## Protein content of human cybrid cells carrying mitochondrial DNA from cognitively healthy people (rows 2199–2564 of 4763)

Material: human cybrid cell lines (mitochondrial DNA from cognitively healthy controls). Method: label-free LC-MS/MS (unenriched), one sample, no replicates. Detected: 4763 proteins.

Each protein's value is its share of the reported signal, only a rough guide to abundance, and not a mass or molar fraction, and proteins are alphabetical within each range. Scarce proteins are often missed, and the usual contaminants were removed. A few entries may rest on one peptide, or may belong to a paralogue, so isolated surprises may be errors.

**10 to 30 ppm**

| Gene | Description |
| --- | --- |
| A0A6Q8PHG4 | Tripartite motif-containing protein 2 |
| ABHD10 | Palmitoyl-protein thioesterase ABHD10, mitochondrial |
| ABHD14B | Putative protein-lysine deacylase ABHD14B |
| ACACA | Acetyl-CoA carboxylase 1 |
| ADD2 | Beta-adducin |
| ADRM1 | Proteasomal ubiquitin receptor ADRM1 |
| AGAP3 | Arf-GAP with GTPase, ANK repeat and PH domain-containing protein 3 |
| AGFG1 | Arf-GAP domain and FG repeat-containing protein 1 |
| AGPAT5 | 1-acyl-sn-glycerol-3-phosphate acyltransferase epsilon |
| AHCYL1 | S-adenosylhomocysteine hydrolase-like protein 1 |
| AKAP8 | A-kinase anchor protein 8 |
| AKT3 | RAC-gamma serine/threonine-protein kinase |
| ALDH1B1 | Aldehyde dehydrogenase X, mitochondrial |
| ALDH5A1 | Succinate-semialdehyde dehydrogenase, mitochondrial |
| ALKBH5 | RNA demethylase ALKBH5 |
| ANGPTL2 | Angiopoietin-related protein 2 |
| ANK2 | Ankyrin 2 |
| AP3M1 | AP-3 complex subunit mu-1 |
| AP3S1 | AP-3 complex subunit sigma-1 |
| APBB1 | Amyloid beta precursor protein binding family B member 1 |
| AQR | RNA helicase aquarius |
| ARF5 | ADP-ribosylation factor 5 |
| ASCC2 | Activating signal cointegrator 1 complex subunit 2 |
| ASCC3 | Activating signal cointegrator 1 complex subunit 3 |
| ASDURF | ASNSD1 upstream open reading frame protein |
| ASPSCR1 | Tether containing UBX domain for GLUT4 |
| ATL2 | Atlastin GTPase 2 |
| ATL3 | Atlastin-3 |
| ATP2B4 | Plasma membrane calcium-transporting ATPase 4 |
| ATP6V0A1 | ATPase H+ transporting V0 subunit a1 |
| ATP6V0D1 | V-type proton ATPase subunit |
| BABAM1 | BRISC and BRCA1-A complex member 1 |
| BABAM2 | BRISC and BRCA1-A complex member 2 |
| BCAT2 | Branched-chain-amino-acid aminotransferase |
| BCL2 | Apoptosis regulator Bcl-2 |
| BLMH | Bleomycin hydrolase |
| BLOC1S1 | Biogenesis of lysosome-related organelles complex 1 subunit 1 |
| BOLA1 | BolA-like protein 1 |
| BRD2 | Bromodomain-containing protein 2 |
| C11orf68 | UPF0696 protein C11orf68 |
| C9orf78 | Splicing factor C9orf78 |
| CACNA2D2 | Calcium voltage-gated channel auxiliary subunit alpha2delta 2 |
| CADM1 | Cell adhesion molecule 1 |
| CAMK2B | Calcium/calmodulin-dependent protein kinase type II subunit beta |
| CAST | Calpastatin |
| CBFA2T2 | Protein CBFA2T2 |
| CBFB | Core-binding factor subunit beta |
| CCDC137 | Coiled-coil domain containing 137 |
| CCDC9 | Coiled-coil domain containing 9 |
| CCNB1 | G2/mitotic-specific cyclin-B1 |
| CD276 | CD276 molecule |
| CDCA5 | Cell division cycle associated 5 |
| CDK13 | Cyclin-dependent kinase 13 |
| CDK2 | Cyclin dependent kinase 2 |
| CEP131 | Centrosomal protein of 131 kDa |
| CHGA | Chromogranin-A |
| CHMP1B | Charged multivesicular body protein 1b |
| CKS2 | Cyclin-dependent kinases regulatory subunit 2 |
| CLNS1A | Methylosome subunit pICln |
| CLPX | ATP-dependent clpX-like chaperone, mitochondrial |
| CNIH4 | Protein cornichon homolog 4 |
| CNOT10 | CCR4-NOT transcription complex subunit 10 |
| CNPY4 | Protein canopy homolog 4 |
| COA7 | Cytochrome c oxidase assembly factor 7 |
| COG5 | Conserved oligomeric Golgi complex subunit 5 |
| COIL | Coilin |
| COQ8A | Atypical kinase COQ8A, mitochondrial |
| CORO7-PAM16 | Coronin |
| COX16 | Cytochrome c oxidase assembly protein COX16 homolog, mitochondrial |
| COX6A1 | Cytochrome c oxidase subunit 6A1, mitochondrial |
| COX7C | Cytochrome c oxidase subunit 7C, mitochondrial |
| CREB1 | Cyclic AMP-responsive element-binding protein 1 |
| CSTF3 | Cleavage stimulation factor subunit 3 |
| CTBP1 | C-terminal-binding protein 1 |
| CTCF | Transcriptional repressor CTCF |
| CTNNBIP1 | Beta-catenin-interacting protein 1 |
| CUEDC2 | CUE domain-containing protein 2 |
| CUL4B | Cullin 4B |
| CXADR | Coxsackievirus and adenovirus receptor |
| DBR1 | Lariat debranching enzyme |
| DDA1 | DET1- and DDB1-associated protein 1 |
| DDX56 | Probable ATP-dependent RNA helicase DDX56 |
| DHX16 | Pre-mRNA-splicing factor ATP-dependent RNA helicase DHX16 |
| DHX38 | Pre-mRNA-splicing factor ATP-dependent RNA helicase PRP16 |
| DHX57 | Putative ATP-dependent RNA helicase DHX57 |
| DNAAF5 | Dynein axonemal assembly factor 5 |
| DNAJC12 | DnaJ heat shock protein family (Hsp40) member C12 |
| DNLZ | DNL-type zinc finger protein |
| DOCK7 | Dedicator of cytokinesis protein 7 |
| EBP | 3-beta-hydroxysteroid-Delta(8),Delta(7)-isomerase |
| ECI2 | Enoyl-CoA delta isomerase 2 |
| ECSIT | Evolutionarily conserved signaling intermediate in Toll pathway, mitochondrial |
| EHMT2 | Histone-lysine N-methyltransferase EHMT2 |
| EIF2B3 | Translation initiation factor eIF2B subunit gamma |
| ELMOD2 | ELMO domain-containing protein 2 |
| ELOF1 | Transcription elongation factor 1 homolog |
| ELP2 | Elongator complex protein 2 |
| ELP3 | Elongator complex protein 3 |
| EMG1 | Ribosomal RNA small subunit methyltransferase NEP1 |
| ENOPH1 | Enolase-phosphatase E1 |
| EPB41 | Protein 4.1 |
| EXOSC5 | Exosome component 5 |
| EXOSC7 | Exosome complex component RRP42 |
| FAM221A | Protein FAM221A |
| FANCI | FA complementation group I |
| FASTKD5 | FAST kinase domain-containing protein 5, mitochondrial |
| FDXR | NADPH:adrenodoxin oxidoreductase, mitochondrial |
| FKBP5 | Peptidyl-prolyl cis-trans isomerase FKBP5 |
| FLII | Protein flightless-1 homolog |
| FREM2 | FRAS1-related extracellular matrix protein 2 |
| FRMPD2 | FERM and PDZ domain containing 2 |
| GAPVD1 | GTPase-activating protein and VPS9 domain-containing protein 1 |
| GCFC2 | Intron Large complex component GCFC2 |
| GCNT7 | Probable beta-1,3-galactosyl-O-glycosyl-glycoprotein beta-1,6-N-acetylglucosaminyltransferase 7 |
| GEMIN5 | Gem-associated protein 5 |
| GMPPB | Mannose-1-phosphate guanylyltransferase catalytic subunit beta |
| GNL2 | Nucleolar GTP-binding protein 2 |
| GOSR1 | Golgi SNAP receptor complex member 1 |
| GOSR2 | Golgi SNAP receptor complex member 2 |
| GPALPP1 | GPALPP motifs-containing protein 1 |
| GPATCH4 | G patch domain-containing protein 4 |
| GPX4 | Phospholipid hydroperoxide glutathione peroxidase GPX4 |
| GSTM2 | Glutathione S-transferase |
| GTF2E2 | Transcription initiation factor IIE subunit beta |
| GTF2H2 | General transcription factor IIH subunit 2 |
| GTF3C3 | General transcription factor 3C polypeptide 3 |
| GTPBP4 | GTP-binding protein 4 |
| HAUS6 | HAUS augmin-like complex subunit 6 |
| HDGFL3 | Hepatoma-derived growth factor-related protein 3 |
| HELLS | Helicase, lymphoid specific |
| HMG20A | High mobility group protein 20A |
| HMGCS1 | Hydroxymethylglutaryl-CoA synthase, cytoplasmic |
| HSDL2 | Hydroxysteroid dehydrogenase-like protein 2 |
| IDE | Insulin degrading enzyme |
| IDI1 | isopentenyl-diphosphate Delta-isomerase |
| IMP4 | U3 small nucleolar ribonucleoprotein protein IMP4 |
| IPO8 | Importin-8 |
| ISCA2 | Iron-sulfur cluster assembly 2 homolog, mitochondrial |
| ISCU | Iron-sulfur cluster assembly enzyme ISCU |
| ISYNA1 | Inositol-3-phosphate synthase 1 |
| KBTBD11 | Kelch repeat and BTB domain-containing protein 11 |
| KHDRBS3 | KH RNA binding domain containing, signal transduction associated 3 |
| KIAA1143 | Uncharacterized protein KIAA1143 |
| KIF22 | Kinesin-like protein |
| KLC4 | Kinesin light chain 4 |
| KNOP1 | Lysine-rich nucleolar protein 1 |
| KRR1 | KRR1 small subunit processome component homolog |
| L1CAM | Neural cell adhesion molecule L1 |
| LAS1L | Ribosomal biogenesis protein LAS1L |
| LIMD2 | LIM domain-containing protein 2 |
| LLGL1 | Lethal(2) giant larvae protein homolog 1 |
| LRRFIP1 | Leucine-rich repeat flightless-interacting protein 1 |
| LSM12 | LSM12 homolog |
| LSS | Lanosterol synthase |
| LTV1 | Protein LTV1 homolog |
| LUC7L | Putative RNA-binding protein Luc7-like 1 |
| LUZP1 | Leucine zipper protein 1 |
| MAPK7 | Mitogen-activated protein kinase 7 |
| MDK | Midkine |
| MED15 | Mediator of RNA polymerase II transcription subunit 15 |
| MED18 | Mediator of RNA polymerase II transcription subunit 18 |
| MED20 | Mediator of RNA polymerase II transcription subunit 20 |
| METAP2 | Methionine aminopeptidase 2 |
| METTL7A | Methyltransferase like 7A |
| MICAL1 | [F-actin]-monooxygenase MICAL1 |
| MLLT11 | Protein AF1q |
| MMGT1 | ER membrane protein complex subunit 5 |
| MRPL15 | Large ribosomal subunit protein uL15m |
| MRPL2 | Large ribosomal subunit protein uL2m |
| MRPL22 | 39S ribosomal protein L22, mitochondrial |
| MRPL27 | Large ribosomal subunit protein bL27m |
| MRPL38 | Large ribosomal subunit protein mL38 |
| MRPL48 | Large ribosomal subunit protein mL48 |
| MRPS2 | Small ribosomal subunit protein uS2m |
| MRPS22 | Small ribosomal subunit protein mS22 |
| MRPS30 | Large ribosomal subunit protein mL65 |
| MRPS34 | Mitochondrial ribosomal protein S34 |
| MRPS35 | Small ribosomal subunit protein mS35 |
| MRPS9 | Small ribosomal subunit protein uS9m |
| MT-ND4 | NADH-ubiquinone oxidoreductase chain 4 |
| MTCH1 | Mitochondrial carrier 1 |
| MXRA7 | Matrix-remodeling-associated protein 7 |
| MZT2B | Mitotic spindle organizing protein 2B |
| NAA25 | N-alpha-acetyltransferase 25, NatB auxiliary subunit |
| NAA50 | N-alpha-acetyltransferase 50 |
| NANS | N-acetylneuraminate-9-phosphate synthase |
| NCOA5 | Nuclear receptor coactivator 5 |
| NDUFA3 | NADH dehydrogenase [ubiquinone] 1 alpha subcomplex subunit 3 |
| NDUFAF2 | NADH dehydrogenase [ubiquinone] 1 alpha subcomplex assembly factor 2 |
| NDUFB8 | NADH dehydrogenase [ubiquinone] 1 beta subcomplex subunit 8, mitochondrial |
| NDUFS5 | NADH dehydrogenase [ubiquinone] iron-sulfur protein 5 |
| NMT1 | Glycylpeptide N-tetradecanoyltransferase 1 |
| NOC4L | Nucleolar complex protein 4 homolog |
| NOL7 | U3 small nucleolar RNA-associated protein NOL7 |
| NOSIP | Nitric oxide synthase-interacting protein |
| NPLOC4 | NPL4 homolog, ubiquitin recognition factor |
| NPM3 | Nucleoplasmin-3 |
| NPY | Pro-neuropeptide Y |
| NRF1 | Nuclear respiratory factor 1 |
| NSA2 | Ribosome biogenesis protein NSA2 homolog |
| NT5C | 5'(3')-deoxyribonucleotidase, cytosolic type |
| NUDT1 | Oxidized purine nucleoside triphosphate hydrolase |
| NUDT9 | ADP-ribose pyrophosphatase, mitochondrial |
| NUFIP2 | FMR1-interacting protein NUFIP2 |
| NUP58 | Nucleoporin p58/p45 |
| NUP85 | Nuclear pore complex protein Nup85 |
| NXF1 | Nuclear RNA export factor 1 |
| OGT | UDP-N-acetylglucosamine--peptide N-acetylglucosaminyltransferase 110 kDa subunit |
| ORC2 | Origin recognition complex subunit 2 |
| OSBPL9 | Oxysterol-binding protein-related protein 9 |
| OSGEPL1 | tRNA N6-adenosine threonylcarbamoyltransferase, mitochondrial |
| PAF1 | RNA polymerase II-associated factor 1 homolog |
| PAK1IP1 | p21-activated protein kinase-interacting protein 1 |
| PCCA | Propionyl-CoA carboxylase alpha chain, mitochondrial |
| PCK2 | Phosphoenolpyruvate carboxykinase [GTP], mitochondrial |
| PDHX | Pyruvate dehydrogenase protein X component, mitochondrial |
| PDLIM4 | PDZ and LIM domain protein 4 |
| PDRG1 | p53 and DNA damage-regulated protein 1 |
| PDXK | Pyridoxal kinase |
| PGM2 | Phosphopentomutase |
| PIH1D1 | PIH1 domain-containing protein 1 |
| PLBD2 | Putative phospholipase B-like 2 |
| PLCB3 | 1-phosphatidylinositol 4,5-bisphosphate phosphodiesterase beta-3 |
| PMF1-BGLAP | HCG2044777 |
| PML | Protein PML |
| PODXL | Podocalyxin |
| POFUT1 | GDP-fucose protein O-fucosyltransferase 1 |
| POLR1A | DNA-directed RNA polymerase I subunit RPA1 |
| POLR1G | DNA-directed RNA polymerase I subunit RPA34 |
| POLR3C | DNA-directed RNA polymerase III subunit RPC3 |
| POP1 | Ribonucleases P/MRP protein subunit POP1 |
| PPAN-P2RY11 | HCG2039996 |
| PPIG | Peptidyl-prolyl cis-trans isomerase G |
| PPM1A | Protein phosphatase 1A |
| PPOX | Protoporphyrinogen oxidase |
| PPP1R12C | Protein phosphatase 1 regulatory subunit 12C |
| PPP1R18 | PPP1R18 |
| PPP1R8 | Nuclear inhibitor of protein phosphatase 1 |
| PPT1 | Palmitoyl-protein thioesterase 1 |
| PRCC | Proline-rich protein PRCC |
| PRCP | Lysosomal Pro-X carboxypeptidase |
| PRKAR1A | cAMP-dependent protein kinase type I-alpha regulatory subunit |
| PRPF18 | Pre-mRNA-splicing factor 18 |
| PTPN12 | Tyrosine-protein phosphatase non-receptor type 12 |
| PTPN23 | Tyrosine-protein phosphatase non-receptor type 23 |
| PVR | PVR cell adhesion molecule |
| PYCR2 | Pyrroline-5-carboxylate reductase 2 |
| RAB21 | Ras-related protein Rab-21 |
| RABIF | Guanine nucleotide exchange factor MSS4 |
| RABL6 | Rab-like protein 6 |
| RAD51AP2 | RAD51-associated protein 2 |
| RANBP9 | Ran-binding protein 9 |
| RBM26 | RNA binding motif protein 26 |
| RBM5 | RNA-binding protein 5 |
| RDH11 | Retinol dehydrogenase 11 |
| RDH13 | Retinol dehydrogenase 13 |
| RELA | Transcription factor p65 |
| RHOT1 | Mitochondrial Rho GTPase 1 |
| RIC8A | Chaperone Ric-8A |
| RING1 | E3 ubiquitin-protein ligase RING1 |
| RNF181 | Ring finger protein 181 |
| ROR2 | Tyrosine-protein kinase transmembrane receptor ROR2 |
| RPAP1 | RNA polymerase II-associated protein 1 |
| RPE | Ribulose-phosphate 3-epimerase |
| RPL36AL | Ribosomal protein eL42-like |
| RPP30 | Ribonuclease P protein subunit p30 |
| RRP15 | RRP15-like protein |
| S100A13 | Protein S100-A13 |
| SAAL1 | Protein SAAL1 |
| SAFB2 | Scaffold attachment factor B2 |
| SCG3 | Secretogranin-3 |
| SCRIB | Scribble planar cell polarity protein |
| SDF2 | Stromal cell-derived factor 2 |
| SEC22B | Vesicle-trafficking protein SEC22b |
| SEH1L | Nucleoporin SEH1 |
| SELENOF | Selenoprotein F |
| SEPTIN10 | Septin 10 |
| SERF2 | Small EDRK-rich factor 2 |
| SETBP1 | SET-binding protein |
| SFT2D3 | Vesicle transport protein SFT2C |
| SH3BP1 | SH3 domain-binding protein 1 |
| SHD | SH2 domain-containing adapter protein D |
| SKIC3 | Tetratricopeptide repeat domain 37 |
| SLC25A1 | Tricarboxylate transport protein, mitochondrial |
| SLC25A4 | ADP/ATP translocase 1 |
| SLC4A1AP | Kanadaptin |
| SMAD2 | Mothers against decapentaplegic homolog 2 |
| SMAP | Small acidic protein |
| SMARCD2 | SWI/SNF-related matrix-associated actin-dependent regulator of chromatin subfamily D member 2 |
| SMCHD1 | Structural maintenance of chromosomes flexible hinge domain-containing protein 1 |
| SMYD3 | Histone-lysine N-methyltransferase SMYD3 |
| SMYD5 | Protein-lysine N-trimethyltransferase SMYD5 |
| SNAP23 | Synaptosomal-associated protein 23 |
| SNF8 | Vacuolar-sorting protein SNF8 |
| SPAG7 | Sperm-associated antigen 7 |
| SPATA5 | vesicle-fusing ATPase |
| SPR | Sepiapterin reductase |
| SPTLC1 | Serine palmitoyltransferase long chain base subunit 1 |
| SRPRA | Signal recognition particle receptor subunit alpha |
| SRSF4 | Serine/arginine-rich splicing factor 4 |
| STAG1 | Cohesin subunit SA-1 |
| STAT3 | Signal transducer and activator of transcription |
| STRA6 | Receptor for retinol uptake STRA6 |
| STRN | Striatin |
| STX12 | Syntaxin-12 |
| STX1A | Syntaxin-1A |
| STX7 | Syntaxin-7 |
| SUMF2 | Sulfatase modifying factor 2 |
| SURF6 | Surfeit locus protein 6 |
| SYNGR2 | Synaptogyrin-2 |
| TAF10 | Transcription initiation factor TFIID subunit 10 |
| TAF12 | Transcription initiation factor TFIID subunit 12 |
| TAF9B | Transcription initiation factor TFIID subunit 9B |
| TBL1XR1 | F-box-like/WD repeat-containing protein TBL1XR1 |
| TCF12 | Transcription factor 12 |
| TCP11L1 | T-complex 11 like 1 |
| THEM6 | Protein THEM6 |
| TIMM44 | Mitochondrial import inner membrane translocase subunit TIM44 |
| TMED4 | Transmembrane emp24 domain-containing protein 4 |
| TMEM167A | Protein kish-A |
| TMEM70 | Transmembrane protein 70, mitochondrial |
| TNKS1BP1 | 182 kDa tankyrase-1-binding protein |
| TNPO3 | Transportin 3 |
| TP53BP2 | Apoptosis-stimulating of p53 protein 2 |
| TPD52L1 | TPD52 like 1 |
| TRIM25 | E3 ubiquitin/ISG15 ligase TRIM25 |
| TRMT61A | tRNA (adenine(58)-N(1))-methyltransferase catalytic subunit TRMT61A |
| TSPO | Translocator protein |
| TSR2 | Pre-rRNA-processing protein TSR2 homolog |
| TTC9C | Tetratricopeptide repeat protein 9C |
| TTI1 | TELO2-interacting protein 1 homolog |
| TTYH3 | Protein tweety homolog 3 |
| UBE2G1 | Ubiquitin-conjugating enzyme E2 G1 |
| UBE2Q1 | Ubiquitin-conjugating enzyme E2 Q1 |
| UBE3A | Ubiquitin-protein ligase E3A |
| UQCC2 | Ubiquinol-cytochrome c reductase complex assembly factor 2 |
| URM1 | Ubiquitin-related modifier 1 |
| UTP20 | Small subunit processome component 20 homolog |
| UTP6 | U3 small nucleolar RNA-associated protein 6 homolog |
| VAC14 | Protein VAC14 homolog |
| VMA12 | Vacuolar ATPase assembly protein VMA12 |
| VMA22 | Vacuolar ATPase assembly protein VMA22 |
| VPS16 | Vacuolar protein sorting-associated protein 16 homolog |
| VPS26A | Vacuolar protein sorting-associated protein 26A |
| VPS33A | VPS33A core subunit of CORVET and HOPS complexes |
| VPS33B | Vacuolar protein sorting-associated protein 33B |
| VPS37B | Vacuolar protein sorting-associated protein 37B |
| VPS37C | Vacuolar protein sorting-associated protein 37C |
| VPS4B | Vacuolar protein sorting-associated protein 4B |
| WASHC2A | WASH complex subunit 2A |
| WDR55 | WD repeat-containing protein 55 |
| WDR75 | WD repeat-containing protein 75 |
| WDR82 | WD repeat-containing protein 82 |
| WIPF1 | WAS/WASL-interacting protein family member 1 |
| XAB2 | Pre-mRNA-splicing factor SYF1 |
| XRCC1 | DNA repair protein XRCC1 |
| YIF1B | Protein YIF1B |
| YIPF3 | Yip1 domain family member 3 |
| ZCCHC3 | Zinc finger CCHC domain-containing protein 3 |
| ZMYND8 | MYND-type zinc finger-containing chromatin reader ZMYND8 |
| ZNF330 | Zinc finger protein 330 |
| ZNF346 | Zinc finger protein 346 |
| ZNF428 | Zinc finger protein 428 |
| ZNF512 | Zinc finger protein 512 |
| ZNF629 | Zinc finger protein 629 |
| ZNF692 | Zinc finger protein 692 |